Title: Piwi-like protein ergo-1 (ergo-1) in Caenorhabditis elegans

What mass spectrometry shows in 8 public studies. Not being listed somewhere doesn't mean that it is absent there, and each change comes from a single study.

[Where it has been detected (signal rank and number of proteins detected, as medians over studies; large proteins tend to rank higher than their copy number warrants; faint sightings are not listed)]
* embryo  #960 of 1900 (1 study)
* young adult  #1700 of 5400 (1 study)
* whole animal  #2600 of 6000 (1 study)
* whole organism  #3100 of 5200 (2 studies, 3000 to 3200)
* L4 larva  #4100 of 6000 (1 study)

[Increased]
* whole Caenorhabditis elegans worms | ufd-3 mutant vs wild type | 1.7× (n=3)
* whole adult C. elegans worms | day 5 vs day 1 of adulthood, wild type | 5.4× (n=4)
* whole adult C. elegans worms | day 15 vs day 1 of adulthood, wild type | 5.1× (n=4)
* whole adult Caenorhabditis elegans worms fed E. coli HT115 | adult day 12 vs adult day 2, both control RNAi | 1.8× (n=5)

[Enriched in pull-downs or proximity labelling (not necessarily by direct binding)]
* oligo(dT) pull-downs from young adult vhl-1(ok161) mutant Caenorhabditis elegans worms | UV-crosslinked vs non-crosslinked oligo(dT) capture, vhl-1(ok161) mutant | 19× (n=2)